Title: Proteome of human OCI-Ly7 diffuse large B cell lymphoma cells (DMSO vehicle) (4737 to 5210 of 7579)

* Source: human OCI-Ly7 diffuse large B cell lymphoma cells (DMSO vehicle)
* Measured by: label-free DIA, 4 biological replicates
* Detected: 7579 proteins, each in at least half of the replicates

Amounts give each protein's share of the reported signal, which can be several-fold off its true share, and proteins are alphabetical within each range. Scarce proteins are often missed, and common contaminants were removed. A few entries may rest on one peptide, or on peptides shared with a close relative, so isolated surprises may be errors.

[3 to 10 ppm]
* ABHD17B/ABHD17A – Alpha/beta hydrolase domain-containing protein 17B
* ACAD8 – Isobutyryl-CoA dehydrogenase, mitochondrial
* ACADSB – Short/branched chain specific acyl-CoA dehydrogenase, mitochondrial
* ACOT8 – Acyl-coenzyme A thioesterase 8
* ACOX1 – Peroxisomal acyl-coenzyme A oxidase 1
* ACP2 – Lysosomal acid phosphatase
* ADA2 – Adenosine deaminase 2
* ADAM17 – Disintegrin and metalloproteinase domain-containing protein 17
* AFDN – Afadin
* AIDA – Axin interactor, dorsalization-associated protein
* AKR1B10/AKR1B15 – Aldo-keto reductase family 1 member B10
* AKT1S1 – Proline-rich AKT1 substrate 1
* ALAD – Delta-aminolevulinic acid dehydratase
* ALKBH4 – Alpha-ketoglutarate-dependent dioxygenase alkB homolog 4
* AMD1 – S-adenosylmethionine decarboxylase proenzyme
* AMMECR1/AMMECR1L – Nuclear protein AMMECR1
* ANAPC16 – Anaphase-promoting complex subunit 16
* ANAPC2 – Anaphase-promoting complex subunit 2
* ANAPC5 – Anaphase-promoting complex subunit 5
* ANKRD52 – Serine/threonine-protein phosphatase 6 regulatory ankyrin repeat subunit C
* ANKS1A – Ankyrin repeat and SAM domain-containing protein 1A
* APOBEC3D – DNA dC->dU-editing enzyme APOBEC-3D
* ARHGAP27 – Rho GTPase-activating protein 27
* ARL6 – ADP-ribosylation factor-like protein 6
* ARMC10 – Armadillo repeat-containing protein 10
* ATAD5 – ATPase family AAA domain-containing protein 5
* ATF7IP – Activating transcription factor 7-interacting protein 1
* ATG12 – Ubiquitin-like protein ATG12
* ATP6V0A1 – V-type proton ATPase 116 kDa subunit a 1
* ATR – Serine/threonine-protein kinase ATR
* AVL9 – Late secretory pathway protein AVL9 homolog
* B4GALT1 – Beta-1,4-galactosyltransferase 1
* BAHD1 – Bromo adjacent homology domain-containing 1 protein
* BAK1 – Bcl-2 homologous antagonist/killer
* BBX – HMG box transcription factor BBX
* BCL11A – BCL11 transcription factor A
* BCL2L12 – Bcl-2-like protein 12
* BLOC1S4 – Biogenesis of lysosome-related organelles complex 1 subunit 4
* BLOC1S6 – Biogenesis of lysosome-related organelles complex 1 subunit 6
* BLTP1 – Bridge-like lipid transfer protein family member 1
* BPHL – Serine hydrolase BPHL
* BRD3 – Bromodomain-containing protein 3
* BRIP1 – Fanconi anemia group J protein
* BTN3A1/BTN3A2/BTN3A3 – Butyrophilin subfamily 3 member A1
* C11orf68 – UPF0696 protein C11orf68
* C1orf122 – Uncharacterized protein C1orf122
* C2orf68 – UPF0561 protein C2orf68
* CARD16 – Caspase recruitment domain-containing protein 16
* CBR4 – 3-oxoacyl-[acyl-carrier-protein] reductase
* CBX8 – Chromobox protein homolog 8
* CCDC90B – Coiled-coil domain-containing protein 90B, mitochondrial
* CCDC93 – Coiled-coil domain-containing protein 93
* CCNT2 – Cyclin-T2
* CD46 – Membrane cofactor protein
* CD83 – CD83 antigen
* CD99 – CD99 antigen
* CDC16 – Cell division cycle protein 16 homolog
* CDC34 – Ubiquitin-conjugating enzyme E2 R1
* CDK14 – Cyclin-dependent kinase 14
* CDK2AP1/CDK2AP2 – Cyclin-dependent kinase 2-associated protein 1
* CDK5RAP2 – CDK5 regulatory subunit-associated protein 2
* CDKN3 – Cyclin-dependent kinase inhibitor 3
* CEBPZOS – Protein CEBPZOS
* CENPA – Histone H3-like centromeric protein A
* CENPB – Major centromere autoantigen B
* CENPP – Centromere protein P
* CEP85 – Centrosomal protein of 85 kDa
* CHCHD6 – MICOS complex subunit MIC25
* CHD7 – Chromodomain-helicase-DNA-binding protein 7
* CHI3L2 – Chitinase-3-like protein 2
* CHUK – Inhibitor of nuclear factor kappa-B kinase subunit alpha
* CLEC16A – Protein CLEC16A
* CLK2 – Dual specificity protein kinase CLK2
* CNOT4 – CCR4-NOT transcription complex subunit 4
* CNOT6L/CNOT6 – CCR4-NOT transcription complex subunit 6-like
* CNR1 – Cannabinoid receptor 1
* COA6 – Cytochrome c oxidase assembly factor 6 homolog
* COQ6 – Ubiquinone biosynthesis monooxygenase COQ6, mitochondrial
* COQ8B – Atypical kinase COQ8B, mitochondrial
* CPEB4 – Cytoplasmic polyadenylation element-binding protein 4
* CPNE2 – Copine-2
* CRCP – DNA-directed RNA polymerase III subunit RPC9
* CREBBP – CREB-binding protein
* CRTAP – Cartilage-associated protein
* CRTC2 – CREB-regulated transcription coactivator 2
* CSNK1E – Casein kinase I isoform epsilon
* CWC25 – Pre-mRNA-splicing factor CWC25 homolog
* CWF19L2 – CWF19-like protein 2
* CXADR – Coxsackievirus and adenovirus receptor
* CYTH1 – Cytohesin-1
* DAGLB – Diacylglycerol lipase-beta
* DCAF16 – DDB1- and CUL4-associated factor 16
* DCAF8 – DDB1- and CUL4-associated factor 8
* DCP1B – mRNA-decapping enzyme 1B
* DFFB – DNA fragmentation factor subunit beta
* DGKD – Diacylglycerol kinase delta
* DGUOK – Deoxyguanosine kinase, mitochondrial
* DMAC2 – Distal membrane-arm assembly complex protein 2
* DNAJB12 – DnaJ homolog subfamily B member 12
* DNAJB14 – DnaJ homolog subfamily B member 14
* DNAJB4 – DnaJ homolog subfamily B member 4
* DNAJC21 – DnaJ homolog subfamily C member 21
* DTX2 – Probable E3 ubiquitin-protein ligase DTX2
* DUS1L – tRNA-dihydrouridine(16/17) synthase [NAD(P)(+)]-like
* DUS2 – tRNA-dihydrouridine(20) synthase [NAD(P)+]-like
* DVL1/DVL1P1 – Segment polarity protein dishevelled homolog DVL-1
* E2F5 – Transcription factor E2F5
* ECSIT – Evolutionarily conserved signaling intermediate in Toll pathway, mitochondrial
* EDEM3 – ER degradation-enhancing alpha-mannosidase-like protein 3
* EEF1AKMT2 – EEF1A lysine methyltransferase 2
* EGLN1 – Egl nine homolog 1
* EHBP1L1 – EH domain-binding protein 1-like protein 1
* EHD3 – EH domain-containing protein 3
* ELMOD2 – ELMO domain-containing protein 2
* ENAH – Protein enabled homolog
* ENPP4 – Bis(5'-adenosyl)-triphosphatase ENPP4
* ENTPD4 – Ectonucleoside triphosphate diphosphohydrolase 4
* ERCC2 – General transcription and DNA repair factor IIH helicase subunit XPD
* ERLEC1 – Endoplasmic reticulum lectin 1
* ESCO2 – N-acetyltransferase ESCO2
* ETV6 – Transcription factor ETV6
* EXOG – Nuclease EXOG, mitochondrial
* F8A1 – 40-kDa huntingtin-associated protein
* FAIM – Fas apoptotic inhibitory molecule 1
* FAM118B – Protein FAM118B
* FAM120C – Constitutive coactivator of PPAR-gamma-like protein 2
* FAM168A – Protein FAM168A
* FBXL12 – F-box/LRR-repeat protein 12
* FBXO30 – F-box only protein 30
* FBXO7 – F-box only protein 7
* FGD3 – FYVE, RhoGEF and PH domain-containing protein 3
* FGFR1OP2 – FGFR1 oncogene partner 2
* FNDC3A – Fibronectin type-III domain-containing protein 3A
* FOCAD – Focadhesin
* FOXP4 – Forkhead box protein P4
* FYN – Tyrosine-protein kinase Fyn
* GAA – Lysosomal alpha-glucosidase
* GABARAPL1 – Gamma-aminobutyric acid receptor-associated protein-like 1
* GALE – UDP-glucose 4-epimerase
* GATD1 – Glutamine amidotransferase-like class 1 domain-containing protein 1
* GBP1 – Guanylate-binding protein 1
* GDAP1 – Ganglioside-induced differentiation-associated protein 1
* GDE1 – Glycerophosphodiester phosphodiesterase 1
* GHDC – GH3 domain-containing protein
* GIT1 – ARF GTPase-activating protein GIT1
* GLB1 – Beta-galactosidase
* GLCCI1 – Glucocorticoid-induced transcript 1 protein
* GNA13 – Guanine nucleotide-binding protein subunit alpha-13
* GNG5 – Guanine nucleotide-binding protein G(I)/G(S)/G(O) subunit gamma-5
* GPAT4 – Glycerol-3-phosphate acyltransferase 4
* GRAMD1C – Protein Aster-C
* GRPEL2 – GrpE protein homolog 2, mitochondrial
* GSDMD – Gasdermin-D
* GSE1 – Genetic suppressor element 1
* GSKIP – GSK3B-interacting protein
* GUF1 – Translation factor GUF1, mitochondrial
* GUSB – Beta-glucuronidase
* H2BC18/H2BC9 – Histone H2B type 2-F
* H6PD – GDH/6PGL endoplasmic bifunctional protein
* HAUS5 – HAUS augmin-like complex subunit 5
* HDAC5 – Histone deacetylase 5
* HELZ – Probable helicase with zinc finger domain
* HERPUD1 – Homocysteine-responsive endoplasmic reticulum-resident ubiquitin-like domain member 1 protein
* HEXB – Beta-hexosaminidase subunit beta
* HIRA – Protein HIRA
* HLA-DOA – HLA class II histocompatibility antigen, DO alpha chain
* HLA-DQB1 – HLA class II histocompatibility antigen, DQ beta 1 chain
* HMGN3 – High mobility group nucleosome-binding domain-containing protein 3
* HSD17B11 – Estradiol 17-beta-dehydrogenase 11
* HUS1 – Checkpoint protein HUS1
* IFNGR1 – Interferon gamma receptor 1
* IL2RG – Cytokine receptor common subunit gamma
* IL4R – Interleukin-4 receptor subunit alpha
* IMPDH1 – Inosine-5'-monophosphate dehydrogenase 1
* INO80B – INO80 complex subunit B
* INPP5K – Inositol polyphosphate 5-phosphatase K
* INTS12 – Integrator complex subunit 12
* IRF2BP2 – Interferon regulatory factor 2-binding protein 2
* ISCA2 – Iron-sulfur cluster assembly 2 homolog, mitochondrial
* ISG20L2 – Interferon-stimulated 20 kDa exonuclease-like 2
* ITPR1 – Inositol 1,4,5-trisphosphate-gated calcium channel ITPR1
* ITPR3 – Inositol 1,4,5-trisphosphate-gated calcium channel ITPR3
* KANSL1 – KAT8 regulatory NSL complex subunit 1
* KANSL2 – KAT8 regulatory NSL complex subunit 2
* KAT5 – Histone acetyltransferase KAT5
* KATNA1/KATNAL1 – Katanin p60 ATPase-containing subunit A1
* KATNB1 – Katanin p80 WD40 repeat-containing subunit B1
* KCTD9 – BTB/POZ domain-containing protein KCTD9
* KDELR1/KDELR2 – ER lumen protein-retaining receptor 1
* KDM4B – Lysine-specific demethylase 4B
* KIAA0040 – Uncharacterized protein KIAA0040
* KIAA0930 – Uncharacterized protein KIAA0930
* KIAA2013 – Uncharacterized protein KIAA2013
* KIF5C – Kinesin heavy chain isoform 5C
* KLC4 – Kinesin light chain 4
* KMT2C – Histone-lysine N-methyltransferase 2C
* LAPTM4A – Lysosomal-associated transmembrane protein 4A
* LENG1 – Leukocyte receptor cluster member 1
* LGMN – Legumain
* LIPA – Lysosomal acid lipase/cholesteryl ester hydrolase
* LMBRD1 – Lysosomal cobalamin transport escort protein LMBD1
* LRR1 – Leucine-rich repeat protein 1
* LRRC20 – Leucine-rich repeat-containing protein 20
* LSM5 – U6 snRNA-associated Sm-like protein LSm5
* MAD2L2 – Mitotic spindle assembly checkpoint protein MAD2B
* MAEA – E3 ubiquitin-protein transferase MAEA
* MAN2A1 – Alpha-mannosidase 2
* MAP1A – Microtubule-associated protein 1A
* MAP2K7 – Dual specificity mitogen-activated protein kinase kinase 7
* MAP4K2 – Mitogen-activated protein kinase kinase kinase kinase 2
* MAPKAP1 – Target of rapamycin complex 2 subunit MAPKAP1
* MARK3 – MAP/microtubule affinity-regulating kinase 3
* MCEE – Methylmalonyl-CoA epimerase, mitochondrial
* MCM10 – Protein MCM10 homolog
* MCM3AP – Germinal-center associated nuclear protein
* MCOLN2 – Mucolipin-2
* MCRS1 – Microspherule protein 1
* MEA1 – Male-enhanced antigen 1
* MEAK7 – MTOR-associated protein MEAK7
* MECP2 – Methyl-CpG-binding protein 2
* MECR – Enoyl-[acyl-carrier-protein] reductase, mitochondrial
* MED22 – Mediator of RNA polymerase II transcription subunit 22
* MED7 – Mediator of RNA polymerase II transcription subunit 7
* MEF2C – Myocyte-specific enhancer factor 2C
* METTL15 – 12S rRNA N(4)-cytidine methyltransferase METTL15
* METTL8 – tRNA N(3)-cytidine methyltransferase METTL8, mitochondrial
* MFSD1 – Lysosomal dipeptide transporter MFSD1
* MGAT3 – Beta-1,4-mannosyl-glycoprotein 4-beta-N-acetylglucosaminyltransferase
* MGST1 – Microsomal glutathione S-transferase 1
* Mgu – Uroporphyrinogen-III synthase
* MIB1 – E3 ubiquitin-protein ligase MIB1
* MICU1 – Calcium uptake protein 1, mitochondrial
* MICU2 – Calcium uptake protein 2, mitochondrial
* MITD1 – MIT domain-containing protein 1
* MKRN2 – E3 ubiquitin-protein ligase makorin-2
* MPV17 – Mitochondrial inner membrane protein Mpv17
* MRGBP – MRG/MORF4L-binding protein
* MRPL10 – Large ribosomal subunit protein uL10m
* MRPL32 – Large ribosomal subunit protein bL32m
* MRTFB – Myocardin-related transcription factor B
* MTERF4 – Transcription termination factor 4, mitochondrial
* MTNAP1 – Mitochondrial nucleoid-associated protein 1
* MVP – Major vault protein
* MYO1C – Unconventional myosin-Ic
* MYO1D – Unconventional myosin-Id
* NAA35 – N-alpha-acetyltransferase 35, NatC auxiliary subunit
* NAF1 – H/ACA ribonucleoprotein complex non-core subunit NAF1
* NAT14 – Probable N-acetyltransferase 14
* NCOA3 – Nuclear receptor coactivator 3
* NDUFAF1 – Complex I intermediate-associated protein 30, mitochondrial
* NDUFB1 – NADH dehydrogenase [ubiquinone] 1 beta subcomplex subunit 1
* NDUFB8 – NADH dehydrogenase [ubiquinone] 1 beta subcomplex subunit 8, mitochondrial
* NEK7/NEK6 – Serine/threonine-protein kinase Nek7
* NEURL4 – Neuralized-like protein 4
* NFXL1 – NF-X1-type zinc finger protein NFXL1
* NLN – Neurolysin, mitochondrial
* NMNAT1 – Nicotinamide/nicotinic acid mononucleotide adenylyltransferase 1
* NOL12 – Nucleolar protein 12
* NPC1 – NPC intracellular cholesterol transporter 1
* NPIPB13/NPIPB5/NPIPB4/… – Nuclear pore complex-interacting protein family member B13
* NPTN – Neuroplastin
* NQO1 – NAD(P)H dehydrogenase [quinone] 1
* NRBF2 – Nuclear receptor-binding factor 2
* NSD1 – Histone-lysine N-methyltransferase, H3 lysine-36 specific
* NUDT16L1 – Tudor-interacting repair regulator protein
* NXT1 – NTF2-related export protein 1
* OBI1 – ORC ubiquitin ligase 1
* ORMDL3/ORMDL1 – ORM1-like protein 3
* PAG1 – Phosphoprotein associated with glycosphingolipid-enriched microdomains 1
* PAN3 – PAN2-PAN3 deadenylation complex subunit PAN3
* PANK4 – 4'-phosphopantetheine phosphatase
* PAXX – Protein PAXX
* PCDHGC3 – Protocadherin gamma-C3
* PCIF1 – mRNA (2'-O-methyladenosine-N(6)-)-methyltransferase
* PDE4DIP – Myomegalin
* PDLIM5 – PDZ and LIM domain protein 5
* PDP1 – [Pyruvate dehydrogenase [acetyl-transferring]]-phosphatase 1, mitochondrial
* PDRG1 – p53 and DNA damage-regulated protein 1
* PECAM1 – Platelet endothelial cell adhesion molecule
* PELI1 – E3 ubiquitin-protein ligase pellino homolog 1
* PEX26 – Peroxisome assembly protein 26
* PEX6 – Peroxisomal ATPase PEX6
* PHF10 – PHD finger protein 10
* PHRF1 – PHD and RING finger domain-containing protein 1
* PI4KB – Phosphatidylinositol 4-kinase beta
* PIK3R3 – Phosphatidylinositol 3-kinase regulatory subunit gamma
* PIP4K2B – Phosphatidylinositol 5-phosphate 4-kinase type-2 beta
* PIP4P1 – Type 1 phosphatidylinositol 4,5-bisphosphate 4-phosphatase
* PLEKHG1 – Pleckstrin homology domain-containing family G member 1
* PLSCR1 – Phospholipid scramblase 1
* PMS1 – PMS1 protein homolog 1
* PNKP – Bifunctional polynucleotide phosphatase/kinase
* PNPLA8 – Calcium-independent phospholipase A2-gamma
* POLR2M – DNA-directed RNA polymerase II subunit GRINL1A
* POLR3K – DNA-directed RNA polymerase III subunit RPC10
* POP7 – Ribonuclease P protein subunit p20
* POT1 – Protection of telomeres protein 1
* PPFIBP2/PPFIBP1 – Liprin-beta-2
* PPP1R9B – Neurabin-2
* PPP3CB – Serine/threonine-protein phosphatase 2B catalytic subunit beta isoform
* PRELID1 – PRELI domain-containing protein 1, mitochondrial
* PRKCA/PRKCB – Protein kinase C alpha type
* PRKCB – Protein kinase C beta type
* PRPF18 – Pre-mRNA-splicing factor 18
* PRUNE1 – Exopolyphosphatase PRUNE1
* PSEN1/PSEN2 – Presenilin-1
* PSMC3IP – Homologous-pairing protein 2 homolog
* PTCD1 – Pentatricopeptide repeat-containing protein 1, mitochondrial
* PTPN6 – Tyrosine-protein phosphatase non-receptor type 6
* PTPN9 – Tyrosine-protein phosphatase non-receptor type 9
* PUDP – Pseudouridine-5'-phosphatase
* RAB27A – Ras-related protein Rab-27A
* RAB4B – Ras-related protein Rab-4B
* RABEPK – Rab9 effector protein with kelch motifs
* RABL2A/RABL2B – Rab-like protein 2A
* RAD9A – Cell cycle checkpoint control protein RAD9A
* RANBP10 – Ran-binding protein 10
* RANBP9 – Ran-binding protein 9
* RANGRF – Ran guanine nucleotide release factor
* RASA2 – Ras GTPase-activating protein 2
* RBBP9 – Serine hydrolase RBBP9
* RBCK1 – RanBP-type and C3HC4-type zinc finger-containing protein 1
* RBM15B – Putative RNA-binding protein 15B
* REEP4 – Receptor expression-enhancing protein 4
* RERE – Arginine-glutamic acid dipeptide repeats protein
* RFT1 – Man(5)GlcNAc(2)-PP-dolichol translocation protein RFT1
* RIOX2 – Ribosomal oxygenase 2
* RLIG1 – RNA ligase 1
* RMC1 – Regulator of MON1-CCZ1 complex
* RMND5A/RMND5B – E3 ubiquitin-protein transferase RMND5A
* RNF13 – E3 ubiquitin-protein ligase RNF13
* RNF138 – E3 ubiquitin-protein ligase RNF138
* RNF170 – E3 ubiquitin-protein ligase RNF170
* RPUSD3 – Mitochondrial mRNA pseudouridine synthase RPUSD3
* RXRB/RXRA – Retinoic acid receptor RXR-beta
* SATB2 – DNA-binding protein SATB2
* SCFD2 – Sec1 family domain-containing protein 2
* SCLY – Selenocysteine lyase
* SDHD – Succinate dehydrogenase [ubiquinone] cytochrome b small subunit, mitochondrial
* SEC22A – Vesicle-trafficking protein SEC22a
* SEC61G – Protein transport protein Sec61 subunit gamma
* SELENOF – Selenoprotein F
* SELPLG – P-selectin glycoprotein ligand 1
* SENP6 – Sentrin-specific protease 6
* SENP7 – Sentrin-specific protease 7
* SERPINI1 – Neuroserpin
* SETMAR – Histone-lysine N-methyltransferase SETMAR
* SGF29 – SAGA-associated factor 29
* SHFL – Shiftless antiviral inhibitor of ribosomal frameshifting protein
* SIN3B – Paired amphipathic helix protein Sin3b
* SLAIN2 – SLAIN motif-containing protein 2
* SLC16A3 – Monocarboxylate transporter 4
* SLC25A25/SLC25A23 – Mitochondrial adenyl nucleotide antiporter SLC25A25
* SLC2A6 – Solute carrier family 2, facilitated glucose transporter member 6
* SLC35A3 – UDP-N-acetylglucosamine transporter
* SLC37A4 – Glucose-6-phosphate exchanger SLC37A4
* SLC5A6 – Sodium-dependent multivitamin transporter
* SMG6 – Telomerase-binding protein EST1A
* SMG8 – Nonsense-mediated mRNA decay factor SMG8
* SMIM13 – Small integral membrane protein 13
* SMIM8 – Small integral membrane protein 8
* SPG7 – Mitochondrial inner membrane m-AAA protease component paraplegin
* SPRYD7 – SPRY domain-containing protein 7
* STAM2 – Signal transducing adapter molecule 2
* STAMBPL1 – AMSH-like protease
* STARD5 – StAR-related lipid transfer protein 5
* STIM2 – Stromal interaction molecule 2
* STK17B – Serine/threonine-protein kinase 17B
* STOM – Stomatin
* STRN4 – Striatin-4
* STX3 – Syntaxin-3
* SYNE1 – Nesprin-1
* SYS1 – Protein SYS1 homolog
* TAF12 – Transcription initiation factor TFIID subunit 12
* TAF2 – Transcription initiation factor TFIID subunit 2
* TAF4 – Transcription initiation factor TFIID subunit 4
* TAF4B – Transcription initiation factor TFIID subunit 4B
* TANGO6 – Transport and Golgi organization protein 6 homolog
* TAOK1 – Serine/threonine-protein kinase TAO1
* TBC1D1 – TBC1 domain family member 1
* TBC1D10A – TBC1 domain family member 10A
* TBC1D10C – Carabin
* TBC1D23 – TBC1 domain family member 23
* TBPL1 – TATA box-binding protein-like 1
* TCF25 – Ribosome quality control complex subunit TCF25
* TCF4 – Transcription factor 4
* TENT4B – Terminal nucleotidyltransferase 4B
* TGFBR1 – TGF-beta receptor type-1
* THTPA – Thiamine-triphosphatase
* TINF2 – TERF1-interacting nuclear factor 2
* TJAP1 – Tight junction-associated protein 1
* TMBIM6 – Bax inhibitor 1
* TMED1 – Transmembrane emp24 domain-containing protein 1
* TMEM160 – Transmembrane protein 160
* TMEM185B/TMEM185A – Transmembrane protein 185B
* TMEM19 – Transmembrane protein 19
* TMEM201 – Transmembrane protein 201
* TMEM223 – Transmembrane protein 223
* TMEM263 – Transmembrane protein 263
* TMEM68 – DGAT1/2-independent enzyme synthesizing storage lipids
* TMEM87A – Transmembrane protein 87A
* TNFAIP3 – Tumor necrosis factor alpha-induced protein 3
* TNFAIP8L2 – Tumor necrosis factor alpha-induced protein 8-like protein 2
* TNFSF8 – Tumor necrosis factor ligand superfamily member 8
* TNRC6B – Trinucleotide repeat-containing gene 6B protein
* TOMM7 – Mitochondrial import receptor subunit TOM7 homolog
* TOPBP1 – DNA topoisomerase 2-binding protein 1
* TOR3A – Torsin-3A
* TRAF6 – TNF receptor-associated factor 6
* TRIM24 – Transcription intermediary factor 1-alpha
* TRIM27 – Zinc finger protein RFP
* TRIM32 – E3 ubiquitin-protein ligase TRIM32
* TRIM5 – Tripartite motif-containing protein 5
* TRIP4 – Activating signal cointegrator 1
* TRIT1 – tRNA dimethylallyltransferase
* TRMT61B – tRNA (adenine(58)-N(1))-methyltransferase, mitochondrial
* TSC1 – Hamartin
* TSC22D2 – TSC22 domain family protein 2
* TSC22D4 – TSC22 domain family protein 4
* TSPYL1 – Testis-specific Y-encoded-like protein 1
* TSTD1 – Thiosulfate:glutathione sulfurtransferase
* TTC33 – Tetratricopeptide repeat protein 33
* TTC7A – Tetratricopeptide repeat protein 7A
* TUBAL3 – Tubulin alpha chain-like 3
* TUT7 – Terminal uridylyltransferase 7
* TXNDC11 – Thioredoxin domain-containing protein 11
* TXNL4A – Thioredoxin-like protein 4A
* TYSND1 – Peroxisomal leader peptide-processing protease
* TYW1 – S-adenosyl-L-methionine-dependent tRNA 4-demethylwyosine synthase TYW1
* UBAC1 – Ubiquitin-associated domain-containing protein 1
* UBN2 – Ubinuclein-2
* UBP1 – Upstream-binding protein 1
* ULBP2/RAET1G/RAET1L – UL16-binding protein 2
* UNC93B1 – Protein unc-93 homolog B1
* USE1 – Vesicle transport protein USE1
* UTP23 – rRNA-processing protein UTP23 homolog
* UTRN – Utrophin
* VIPAS39 – Spermatogenesis-defective protein 39 homolog
* VPS26C – Vacuolar protein sorting-associated protein 26C
* VPS28 – Vacuolar protein sorting-associated protein 28 homolog
* VPS36 – Vacuolar protein-sorting-associated protein 36
* WDCP – WD repeat and coiled-coil-containing protein
* WDR11 – WD repeat-containing protein 11
* WDR44 – WD repeat-containing protein 44
* WDR62 – WD repeat-containing protein 62
* WDR73 – Integrator complex assembly factor WDR73
* WDR81 – WD repeat-containing protein 81
* WDR91 – WD repeat-containing protein 91
* WRAP53 – Telomerase Cajal body protein 1
* XPR1 – Solute carrier family 53 member 1
* YIF1A – Protein YIF1A
* YIPF5 – Protein YIPF5
* YPEL5 – Protein yippee-like 5
* ZBTB40 – Zinc finger and BTB domain-containing protein 40
* ZC2HC1A – Zinc finger C2HC domain-containing protein 1A
* ZC3H12D – Probable ribonuclease ZC3H12D
* ZDHHC13 – Palmitoyltransferase ZDHHC13
* ZFYVE1 – Zinc finger FYVE domain-containing protein 1
* ZMYM3 – Zinc finger MYM-type protein 3
* ZNF106 – Zinc finger protein 106
* ZNF146 – Zinc finger protein OZF
* ZNF148 – Zinc finger protein 148
* ZNF267/ZNF35 – Zinc finger protein 267
* ZNF280C – Zinc finger protein 280C
* ZNF385B – Zinc finger protein 385B
* ZNF428 – Zinc finger protein 428
* ZNF574 – Zinc finger protein 574
* ZNF581 – Zinc finger protein 581
* ZNF592 – Zinc finger protein 592
* ZNF830 – Zinc finger protein 830
* ZNHIT2 – Zinc finger HIT domain-containing protein 2
* ZYG11B – Protein zyg-11 homolog B
* ZYX – Zyxin
* ZZEF1 – Zinc finger ZZ-type and EF-hand domain-containing protein 1